NCU04642 (Adenosine deaminase), Neurospora crassa

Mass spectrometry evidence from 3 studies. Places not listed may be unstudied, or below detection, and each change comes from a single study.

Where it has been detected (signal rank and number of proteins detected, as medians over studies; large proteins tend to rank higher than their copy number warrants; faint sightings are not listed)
cultured cells — #1100 of 3200 (2 studies, 440 to 1800)
mycelium — #1500 of 3600 (1 study)
conidia — #1900 of 3600 (1 study)